## Homo sapiens MCUR1 Mitochondrial calcium uniporter regulator 1 [Q96AQ8]

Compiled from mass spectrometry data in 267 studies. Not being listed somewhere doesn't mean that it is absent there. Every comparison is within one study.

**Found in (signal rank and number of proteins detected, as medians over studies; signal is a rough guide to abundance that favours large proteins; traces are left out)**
  iPSC-derived astrocytes: rank 680 of 6800 (2 studies, 260 to 1100)
  EGI-1 cells: rank 1100 of 5800 (1 study)
  transplanted colon organoids: rank 1300 of 6700 (1 study)
  liver spheroids: rank 1200 of 5900 (1 study)
  bone marrow plasma cells: rank 1500 of 5900 (1 study)
  MO3.13 cells: rank 750 of 1300 (1 study)
  Hs 578T cells: rank 1600 of 5800 (1 study)
  proximal tubular epithelial cells: rank 1700 of 6400 (1 study)
  left ventricle myocardium: rank 1200 of 2800 (1 study)
  cultured cancer cells: rank 2100 of 8300 (1 study)
  NCI-H2030 cells: rank 2100 of 7900 (1 study)
  NCI-H1975 cells: rank 2100 of 7900 (1 study)
  prefrontal cortex: rank 2300 of 8500 (1 study)
  OV231 cells: rank 2200 of 7200 (1 study)
  fibroblasts (Homo sapiens with Human betaherpesvirus 5): rank 2200 of 6900 (1 study)
  SK-MEL-2 cells: rank 2500 of 8000 (1 study)
  left ventricle: rank 2200 of 6200 (3 studies, 2100 to 2500)
  hepatocyte-like cells: rank 1600 of 3300 (1 study)
  U2OS cells: rank 2600 of 8700 (3 studies, 1700 to 5900)
  BT-20 cells: rank 2600 of 8100 (1 study)
  valve interstitial cells: rank 2500 of 7600 (1 study)
  BLM cells: rank 2500 of 7700 (1 study)
  iPSC-derived cardioids: rank 2000 of 4600 (1 study)
  LPS141 cells: rank 2600 of 8200 (1 study)
  jejunal enterocytes: rank 2300 of 6200 (1 study)
  T-ALL cells: rank 2600 of 7500 (1 study)
  osteosarcoma cells: rank 2500 of 7100 (1 study)
  SK-MEL-147 cells: rank 2700 of 8000 (1 study)
  MEL202 R625G-DEG cells: rank 2900 of 7900 (1 study)
  CD4+ T cells: rank 2800 of 7700 (1 study)
  left atrium: rank 2400 of 5300 (1 study)
  N/TERT-1 keratinocytes: rank 2700 of 6900 (1 study)
  pancreatic islets: rank 2200 of 4700 (1 study)
  sperm: rank 2700 of 6800 (2 studies, 2100 to 3300)
  bone marrow mesenchymal stem cells: rank 2800 of 7100 (1 study)
  placenta barrier model: rank 2800 of 7000 (1 study)
  osteoblasts: rank 2800 of 7100 (1 study)
  Huh7 cells (Homo sapiens with MERS coronavirus): rank 2800 of 6900 (1 study)
  hepatic progenitor cells: rank 2000 of 3400 (1 study)
  AGS cells: rank 2500 of 5200 (2 studies, 2300 to 2700)
  induced hepatocytes: rank 2700 of 5900 (1 study)
  craniopharyngioma: rank 2600 of 5300 (1 study)
  HT-1080 cells: rank 3300 of 8200 (3 studies, 3100 to 4400)
  myocardium: rank 2800 of 6000 (1 study)
  giant cell tumor of bone cells: rank 3100 of 7000 (1 study)
  Ramos cells: rank 3100 of 6800 (1 study)
  2-cell embryo: rank 2900 of 6100 (1 study)
  hepatocytes: rank 2700 of 5200 (2 studies, 2600 to 2800)
  SUM159PT cells: rank 3200 of 7200 (1 study)
  right atrium: rank 2700 of 5200 (2 studies, 2600 to 2900)
  DAOY cells: rank 3200 of 7000 (1 study)
  mammary xenograft tumor (Homo sapiens with Mus musculus): rank 3400 of 8100 (1 study)
  H1299 cells: rank 3300 of 7500 (2 studies, 2500 to 4200)
  frontal cortex: rank 2500 of 4100 (1 study)
  heart: rank 2500 of 4200 (1 study)
  interventricular septum: rank 2800 of 5400 (1 study)
  trophectoderm-like cells: rank 3600 of 8600 (1 study)
  induced neurons: rank 3500 of 7800 (2 studies, 2900 to 4000)
  A375 cells: rank 3500 of 8100 (3 studies, 3200 to 5400)
  MM.1S cells: rank 3600 of 8300 (1 study)
  mesangial cells: rank 3400 of 6800 (1 study)
  urothelial cells: rank 3500 of 7500 (1 study)
  kidney cortex: rank 3200 of 6200 (1 study)
  urothelial cells (Homo sapiens with BK polyomavirus): rank 3500 of 7500 (1 study)
  kidney tubulointerstitium: rank 3400 of 6800 (1 study)
  lung tumor: rank 3400 of 6800 (2 studies, 3300 to 3500)
  kidney: rank 3000 of 5400 (2 studies, 2400 to 3700)
  diffuse intrinsic pontine glioma cells: rank 2700 of 4100 (1 study)
  HepG2 cells: rank 3800 of 8300 (4 studies, 2600 to 6600)
  K562 cells: rank 3500 of 6900 (9 studies, middle half 3000 to 4500)
  KM12L4a cells: rank 3100 of 5600 (1 study)
  glioma stem cells: rank 3900 of 8500 (2 studies, 3500 to 4200)
  A431 cells: rank 3700 of 7900 (1 study)
  RKO cells: rank 3500 of 7000 (3 studies, 3500 to 4800)
  PEO1 cells: rank 3400 of 6300 (1 study)
  melanoma: rank 3700 of 7300 (1 study)
  HFFF-TERT fibroblasts (Homo sapiens with Human betaherpesvirus 5): rank 3600 of 7000 (2 studies, 3300 to 4000)
  SW1463 cells: rank 4000 of 8600 (1 study)
  pancreatic duct-like organoids: rank 2800 of 4200 (1 study)
  differentiated neural progenitor cells: rank 3400 of 5900 (1 study)
  liver: rank 3200 of 5400 (6 studies, 1000 to 4600)
  germinal vesicle oocytes: rank 3400 of 6000 (1 study)
  CD4+ CAR-T cells: rank 3200 of 5100 (1 study)
  SK-OV-3 cells: rank 3100 of 4800 (1 study)
  A549-hACE2 cells (Homo sapiens with Severe acute respiratory syndrome coronavirus 2): rank 3700 of 6700 (1 study)
  MIA PaCa-2 cells: rank 3600 of 6500 (4 studies, 2600 to 4800)
  Ishikawa cells: rank 3700 of 6800 (1 study)
  iPSC-derived astrocytes (Homo sapiens with JC polyomavirus): rank 3900 of 7600 (1 study)
  A549-hACE2 cells: rank 3700 of 6700 (1 study)
  cerebral cortex: rank 3400 of 5600 (1 study)
  cardiac organoids: rank 3700 of 6600 (1 study)
  fibroblasts: rank 3900 of 7200 (2 studies, 3100 to 4700)
  MEG-01 cells: rank 3900 of 7300 (2 studies, 3900 to 4000)
  MDA-MB-468 cells: rank 4300 of 8800 (2 studies, 4200 to 4400)
  Huh7 cells (Homo sapiens with Severe acute respiratory syndrome coronavirus 2): rank 4000 of 7600 (1 study)
  mesenchymal stem cells: rank 3600 of 6300 (1 study)
  SW620 cells: rank 4100 of 7900 (1 study)
  HaCaT cells (Homo sapiens with Human alphaherpesvirus 1): rank 3500 of 5800 (1 study)
  pericytes: rank 3700 of 6500 (1 study)
  293T cells (Homo sapiens with Severe acute respiratory syndrome coronavirus 2): rank 4100 of 7600 (1 study)
  IMR-90 cells: rank 4000 of 7500 (1 study)
  A673 cells: rank 3700 of 6300 (1 study)
  pericytes (Homo sapiens with Severe acute respiratory syndrome coronavirus 2): rank 3800 of 6500 (1 study)
  293T cells: rank 4100 of 7600 (1 study)
  iPSC-derived retinal pigment epithelium: rank 4100 of 7600 (1 study)
  cancer cell lines: rank 4000 of 7300 (1 study)
  midbrain organoids: rank 3700 of 6300 (1 study)
  iPSC-derived neurons: rank 4100 of 7400 (2 studies, 3400 to 4800)
  OV81.2 cells: rank 4000 of 7200 (1 study)
  dermal microvascular endothelial cells: rank 3800 of 6500 (1 study)
  LGG275 astrocytoma cells: rank 3500 of 5300 (1 study)
  cerebral organoids: rank 4200 of 7800 (1 study)
  MCF-7 cells: rank 4200 of 7800 (7 studies, 2600 to 6000)
  temporal cortex: rank 3500 of 5300 (1 study)
  GP2d cells: rank 3800 of 6200 (1 study)
  adrenal gland: rank 4000 of 6900 (2 studies, 2900 to 5000)
  renal proximal tubular epithelial cells: rank 4200 of 7500 (1 study)
  exocrine pancreas: rank 4000 of 6700 (1 study)
  THP-1 cells: rank 4100 of 7100 (1 study)
  WM239A cells: rank 4100 of 7200 (1 study)
  MDA-MB-231 cells: rank 4100 of 7100 (8 studies, middle half 3900 to 4500)
  iPSC-derived microglia: rank 3900 of 6500 (1 study)
  NALM-6 cells: rank 4400 of 8100 (1 study)
  synovial membrane: rank 4100 of 7000 (1 study)
  SW480 cells: rank 4400 of 8200 (4 studies, 3900 to 5100)
  pericytes (Homo sapiens with Human immunodeficiency virus 1 with Severe acute respiratory syndrome coronavirus 2): rank 4000 of 6500 (1 study)
  HMC3 cells: rank 4400 of 8200 (1 study)
  naive T cells: rank 3600 of 5400 (1 study)
  K029A cells: rank 4000 of 6600 (1 study)
  induced pluripotent stem cells: rank 4400 of 8000 (5 studies, 2900 to 5500)
  renal proximal tubular epithelial cells (Homo sapiens with BK polyomavirus): rank 4300 of 7500 (1 study)
  Jurkat cells: rank 4300 of 7500 (5 studies, 1900 to 5100)
  MOLT-4 cells: rank 3900 of 6100 (1 study)
  colorectal tumor: rank 5000 of 10000 (1 study)
  exocrine pancreas parenchyma: rank 3800 of 5900 (1 study)
  HCT116 cells: rank 4400 of 7800 (5 studies, 3300 to 7100)
  Ewing sarcoma xenograft tumors (Homo sapiens with Mus musculus): rank 3800 of 5600 (1 study)
  A549 cells (Homo sapiens with Influenza A virus): rank 4700 of 8800 (2 studies, 3800 to 5600)
  MCF7 and T47D cells: rank 4300 of 7400 (1 study)
  colorectal cancer organoids: rank 4000 of 6200 (1 study)
  HFF-1 cells: rank 4100 of 6500 (2 studies, 2500 to 5600)
  22Rv1 cells: rank 4300 of 7000 (2 studies, 4000 to 4500)
  iPSC-derived cardiomyocytes: rank 3900 of 6000 (1 study)
  embryoid bodies: rank 4300 of 7200 (1 study)
  U1 cells (Homo sapiens with Human immunodeficiency virus 1): rank 4100 of 6400 (1 study)
  U937 cells: rank 4100 of 6400 (1 study)
  foreskin fibroblasts: rank 4400 of 7200 (1 study)
  BT-549 cells: rank 4300 of 7000 (1 study)
  AML cells: rank 3900 of 5700 (1 study)
  kidney tubular epithelial cells: rank 5000 of 9200 (1 study)
  H460 cells: rank 4200 of 6500 (1 study)
  GSC456 glioblastoma stem cells: rank 4400 of 7000 (1 study)
  Merkel cell carcinoma xenograft tumor (Homo sapiens with Mus musculus): rank 5400 of 11000 (1 study)
  HEK293T cells: rank 4700 of 7800 (7 studies, 3600 to 5900)
  PANC-1 cells: rank 4500 of 7200 (2 studies, 4300 to 4600)
  hepatic stellate cells: rank 4200 of 6400 (1 study)
  SH-SY5Y cells: rank 5000 of 9000 (6 studies, 3200 to 5900)
  HEK293 cells: rank 4600 of 7500 (11 studies, middle half 3200 to 5500)
  ARPE-19 cells: rank 4900 of 8300 (1 study)
  NCI-H660 cells: rank 5200 of 9500 (1 study)
  MCF10A cells: rank 4500 of 7200 (3 studies, 3200 to 5700)
  T47D cells: rank 4400 of 6900 (1 study)
  H441 cells: rank 4700 of 7700 (2 studies, 4600 to 4900)
  A549 cells: rank 4700 of 7600 (4 studies, 3600 to 6400)
  hippocampal graft (Homo sapiens with Mus musculus): rank 4700 of 7600 (1 study)
  HT-29 cells: rank 4900 of 8300 (4 studies, 2100 to 6200)
  A549-ACE2 cells (Homo sapiens with Severe acute respiratory syndrome coronavirus 2): rank 4300 of 6300 (1 study)
  BE(2)-C cells: rank 4700 of 7400 (1 study)
  embryonic stem cells: rank 5200 of 9300 (2 studies, 5200 to 5300)
  HaCaT cells: rank 4800 of 7700 (2 studies, 3500 to 6000)
  OCI-Ly1 cells: rank 4800 of 7900 (1 study)
  T24 cells: rank 4800 of 7700 (2 studies, 3900 to 5700)
  A549-ACE2 cells: rank 4300 of 6300 (1 study)
  HFFF-TERT fibroblasts (Homo sapiens with human cytomegalovirus): rank 4700 of 7300 (1 study)
  ovarian tumor: rank 5200 of 8900 (1 study)
  LNCaP cells: rank 4800 of 7700 (2 studies, 3700 to 6000)
  Caco-2 cells (Homo sapiens with Severe acute respiratory syndrome coronavirus 2): rank 4700 of 7400 (1 study)
  Huh7 cells (Homo sapiens with SARS coronavirus): rank 4400 of 6500 (1 study)
  liver sinusoidal endothelial cells: rank 4600 of 6800 (1 study)
  LS1034 cells: rank 4900 of 7900 (1 study)
  patient-derived tumoroids: rank 4500 of 6600 (1 study)
  NCI-H929 cells: rank 5100 of 8500 (1 study)
  Huh7 cells: rank 5200 of 8700 (4 studies, 3000 to 6800)
  OECM-1 cells: rank 4600 of 6700 (1 study)
  OVCAR-3 cells: rank 5300 of 8700 (2 studies, 4300 to 6200)
  glioblastoma cells: rank 5300 of 8700 (2 studies, 3400 to 7100)
  Caco-2 cells: rank 4900 of 7400 (1 study)
  TEX cells: rank 4700 of 6800 (1 study)
  Calu-3 cells: rank 4900 of 7400 (1 study)
  white matter: rank 4700 of 6900 (1 study)
  MFM223 and MDA-MB-231 cells: rank 4800 of 6900 (1 study)
  HFFF-TERT fibroblasts (Homo sapiens with Vaccinia virus): rank 4800 of 6900 (2 studies, 4100 to 5500)
  lung: rank 5700 of 9800 (2 studies, 5500 to 5800)
  HEK293 Flp-In cells: rank 5300 of 8400 (1 study)
  TT cells: rank 5200 of 8100 (1 study)
  SK-MEL-28 cells: rank 6100 of 11000 (1 study)
  MV4-11 cells: rank 5400 of 8400 (2 studies, 4400 to 6300)
  Calu-3 cells (Homo sapiens with Severe acute respiratory syndrome coronavirus 2): rank 5000 of 7400 (2 studies, 4900 to 5200)
  T-REx-293 cells: rank 5600 of 8900 (1 study)
  MAST109 cells: rank 5500 of 8700 (1 study)
  A-498 cells: rank 5100 of 7400 (1 study)
  KYSE-270 cells: rank 5400 of 8300 (1 study)
  KCNR cells: rank 5600 of 8700 (1 study)
  LS180 cells: rank 6200 of 11000 (1 study)
  SEM cells: rank 5500 of 8100 (1 study)
  Flp-In T-REx 293 cells: rank 5600 of 8300 (1 study)
  PSN1 cells: rank 5900 of 8900 (1 study)
  Mast97 cells: rank 6000 of 8700 (1 study)
  PC-3 cells: rank 6100 of 9000 (1 study)
  SNU-C5 cells (Homo sapiens with Escherichia coli): rank 6200 of 9100 (1 study)
  iPSC-derived macrophages: rank 6300 of 9100 (1 study)
  1321N1 cells: rank 7300 of 11000 (1 study)

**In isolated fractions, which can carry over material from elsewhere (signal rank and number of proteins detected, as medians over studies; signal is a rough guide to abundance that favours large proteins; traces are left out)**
  iPSC-derived cardiac fibroblast matrix, decellularized extracellular matrix: rank 810 of 5700 (1 study)
  metastatic melanoma tissue, extracellular vesicles: rank 1700 of 6000 (1 study)

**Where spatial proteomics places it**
  mitochondrion: NCI-H1568 cells, NCI-H1975 cells, NCI-H2009 cells, NCI-H727 cells, Flp-In 293 cells, MRC-5 cells, liver, HEK293 cells, U2OS cells, iNeurons
  mitochondrial membrane: HCC827 cells, MCF7 cells, NCI-H322 cells, U251 cells

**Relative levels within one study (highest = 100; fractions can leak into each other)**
  MDA-MB-231 cells 100, MDA-MB-468 cells 89, BT-549 cells 69, HCC2157 cells 61, down to HCC1599 cells 40
  Jurkat cells 100, K562 cells 93, NCI-H1975 cells 92, NCI-H2030 cells 91, down to A431 cells 33
  fractions of MDA-MB-231 cells: motile vesicles 100, blebbisomes 95, large extracellular vesicles 44

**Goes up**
  adrenocortical tumour vs normal adrenal tissue [adrenal gland tissue from children]: 1.7x (n=32)
  cortical organoids (BrainPhys medium) vs undifferentiated iPSCs [10-week cortical organoids differentiated from human induced pluripotent stem cells vs human induced pluripotent stem cells (UCLiOO017-A-1 line)]: 1.7x (n=3)
  YRDC knockdown vs control knockdown, both in high threonine medium [human GSC456 glioblastoma stem cells]: 1.6x (n=4)
  E326K GCase overexpression vs empty vector [human Flp-In T-REx HEK293 cells inducibly expressing V5-FLAG-tagged GCase or empty vector]: 1.6x (n=2)
  hypoxia (1% O2, 1 week) vs normoxia (21% O2) [human HEK293 wild-type cells]: 2.1x (n=3)
  chronic heat stress 39 °C for 1 day vs 37 °C, wild type [human HEK293T cells]: 1.5x (n=3)
  Torin2 (24 h) vs DMSO [human HMC3 microglial cells]: 1.5x (n=3)
  RSL3 vs vehicle (DMSO) [human HT-1080 fibrosarcoma cells]: 1.4x (n=3)
  day 4 vs day 0 of neuronal differentiation [H9 human embryonic stem cells differentiating into induced neurons by NGN2 induction]: 1.6x (n=2)
  day 6 vs day 0 of neuronal differentiation [H9 human embryonic stem cells differentiating into induced neurons by NGN2 induction]: 1.7x (n=2)
  day 8 vs day 0 of neuronal differentiation [H9 human embryonic stem cells differentiating into induced neurons by NGN2 induction]: 1.5x (n=2)
  day 10 vs day 0 of neuronal differentiation [H9 human embryonic stem cells differentiating into induced neurons by NGN2 induction]: 1.5x (n=2)
  day 12 vs day 0 of neuronal differentiation [H9 human embryonic stem cells differentiating into induced neurons by NGN2 induction]: 1.7x (n=2)
  day 14 of neuronal induction vs undifferentiated iPSCs [human iPSC-derived cells carrying doxycycline-inducible NGN2, cultured feeder-free]: 1.5x (n=3)
  day 60 vs day 5 of maturation, cTnC D65A mutant [human iPSC-derived cardiomyocytes]: 2.8x (n=3)
  day 14 of neuronal differentiation vs undifferentiated iPSCs [human KOLF2.1J iPSCs differentiated into neurons in culture]: 1.6x (n=5)
  day 7 of differentiation vs day 0 iPSCs [human Ff-I01 iPSCs differentiated into hepatocyte-like cells in 2D culture]: 1.4x (n=3)
  day 11 of differentiation vs day 0 iPSCs [human Ff-I01 iPSCs differentiated into hepatocyte-like cells in 2D culture]: 1.7x (n=3)
  day 13 of differentiation vs day 0 iPSCs [human Ff-I01 iPSCs differentiated into hepatocyte-like cells in 2D culture]: 2.8x (n=3)
  day 17 of differentiation vs day 0 iPSCs [human Ff-I01 iPSCs differentiated into hepatocyte-like cells in 2D culture]: 5.2x (n=2)
  day 21 of differentiation vs day 0 iPSCs [human Ff-I01 iPSCs differentiated into hepatocyte-like cells in 2D culture]: 3.1x (n=3)
  apical-out suspension culture vs Matrigel culture, both in differentiation medium for 6 days [human jejunal enteroids derived from adult stem cells]: 5.9x (n=4)
  differentiation day 3 (72 h) vs proliferating myoblasts (day -1) [immortalized human KM155C25 skeletal muscle satellite cells]: 1.4x (n=3)
  differentiation day 4 (96 h) vs proliferating myoblasts (day -1) [immortalized human KM155C25 skeletal muscle satellite cells]: 1.6x (n=3)
  hepatocellular carcinoma tumor vs adjacent non-tumorous liver [immune cell-depleted cell pellets (tumor, hepatocyte and stromal cells) from liver tissue of patients with hepatocellular carcinoma]: 1.9x (n=29)
  compound T (48 h) vs DMSO [human LNCaP cells]: 2x (n=3)
  E14 (1 µM, 18 h) vs DMSO [human MM.1S multiple myeloma cells]: 1.9x (n=4)
  day 10 vs day 1 of differentiation, with IGF1 [primary human myotubes differentiated in culture from skeletal muscle myoblasts in serum-free medium]: 3.6x (n=4)
  day 59 duct-like organoids vs day 13 pancreatic progenitors [pancreatic cells differentiated in vitro from human embryonic stem cell line HUES8]: 1.8x (n=3)
  500 nM brequinar (7 days) vs DMSO [human PaTu-8902 pancreatic cancer cells]: 1.4x (n=3)
  5 uM brequinar (7 days) vs DMSO [human PaTu-8902 pancreatic cancer cells]: 1.4x (n=3)
  compound T (48 h) vs DMSO [human PC3 cells]: 1.5x (n=3)
  day 18 vs day 0 of neuronal induction, 3D culture [human ReNcell neural stem cells differentiated into neurons]: 1.5x (n=2)
  10 µM TBBPA vs DMSO (8 days) [in vitro differentiated human SGBS adipocytes]: 1.9x (n=4)
  differentiation for 10 days vs undifferentiated, wild type [human SH-SY5Y neuroblastoma cells]: 1.8x (n=3)
  long-term endurance training vs untrained, in men [vastus lateralis skeletal muscle of adult men]: 1.6x (n=9)
  PMA-differentiated M0 macrophages vs undifferentiated THP-1 monocytes [PMA-differentiated human THP-1 macrophages vs human THP-1 cells]: 2.3x (n=3)
  DON plus prostratin vs untreated [human U1 promonocytic cells latently infected with HIV-1]: 1.4x (n=3)
  temozolomide for 6 days vs untreated [human U251 glioblastoma cells under continuous temozolomide treatment]: 1.6x (n=5)
  temozolomide for 10 days vs untreated [human U251 glioblastoma cells under continuous temozolomide treatment]: 1.6x (n=5)

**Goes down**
  22Rv1 prostate cancer cells vs benign RWPE-1 cells, both in MEM [human 22Rv1 prostate cancer cells vs human RWPE-1 benign prostate epithelial cells]: 1.8x (n=3)
  HNF4A DNA-binding domain deletion vs wild type, at day 9 [hepatic progenitor cells (day 9 of differentiation) derived from human embryonic stem cells]: 1.9x (n=4)
  HNF4A DNA-binding domain deletion vs wild type, at day 16 [immature hepatocytes (day 16 of differentiation) derived from human embryonic stem cells]: 1.9x (n=4)
  pro-fibrotic conditions (no bFGF, higher seeding density) vs control (bFGF) [decellularized extracellular matrix deposited by iPSC-derived cardiac fibroblasts]: quantified only in Control (n=3)
  PC3 prostate cancer cells vs benign RWPE-1 cells, both in MEM [human PC3 prostate cancer cells vs human RWPE-1 benign prostate epithelial cells]: 2x (n=3)
  MPP8 knockout vs non-targeting control [human SK-N-BE2 neuroblastoma cells expressing Cas9]: quantified only in NTC control (n=3)

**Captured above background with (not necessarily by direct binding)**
  ATP5A pull-down vs mitochondrial-targeted control, empty vector, DMSO [streptavidin pull-downs of mitochondrial fractions from human cultured cells expressing TurboID (BF) fusions]: quantified only in ATP5A empty DMSO (n=3)
  AFG3L2-His pull-down vs cells without His-tagged bait [anti-His pull-downs from human HEK293T Flp-In T-REx cells after DSP cross-linking and digitonin lysis]: 5.9x (n=4)
  AFG3L2 E408Q-His pull-down vs cells without His-tagged bait [anti-His pull-downs from human HEK293T Flp-In T-REx cells after DSP cross-linking and digitonin lysis]: 3.6x (n=4)

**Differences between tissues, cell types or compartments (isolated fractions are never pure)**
  density fraction 7 (mitochondria-enriched EVs) vs fraction 4 (endo-lysosomal-enriched EVs) [extracellular vesicles isolated by density gradient from postmortem brain tissue of individuals with Alzheimer's disease]: 9.8x higher (n=8)
  membrane/organelle fraction vs cytosol, resting cells [Homo sapiens CD4+ T cells]: 4.5x higher (n=3)
  liver sinusoidal endothelial cells vs hepatocytes [Homo sapiens]: 3.4x lower (n=3)

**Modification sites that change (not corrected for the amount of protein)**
  S95 phosphorylation (Q96AQ8): SCF (8 min) vs untreated [human skin-derived mast cells cultured from skin]: 4x higher (n=3)
  S95 phosphorylation (Q96AQ8): SCF (30 min) vs untreated [human skin-derived mast cells cultured from skin]: 3.3x higher (n=3)
  S95 phosphorylation (Q96AQ8): SCF (8 min) vs untreated [human skin-derived mast cells cultured from foreskin tissue]: 4x higher (n=3)
  S95 phosphorylation (Q96AQ8): SCF (30 min) vs untreated [human skin-derived mast cells cultured from foreskin tissue]: 3.3x higher (n=3)